== T-complex protein 1 subunit gamma (LOC100285961), Zea mays [A0A1D6JSN1] ==

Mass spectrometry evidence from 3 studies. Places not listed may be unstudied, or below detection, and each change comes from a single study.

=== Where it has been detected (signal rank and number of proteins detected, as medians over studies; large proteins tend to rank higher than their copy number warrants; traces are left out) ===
root — no. 550 of 1000 (2 studies, 430 to 680)
leaf — no. 910 of 1500 (1 study)

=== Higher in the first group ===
leaves of popcorn maize seedlings of the osmotic-tolerant inbred line 1824-2; PEG osmotic stress vs control in tolerant line: 3.1x (n=3)
leaves of popcorn maize seedlings of the osmotic-sensitive inbred line 1877-3; PEG osmotic stress vs control in sensitive line: 1.9x (n=3)

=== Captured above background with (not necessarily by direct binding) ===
streptavidin pull-downs from shoot apices of maize plants treated with biotin vs streptavidin pull-downs from shoot apices of maize non-transgenic plants treated with biotin; FEA3-TurboID pull-down vs non-transgenic pull-down: 2.3x (n=3)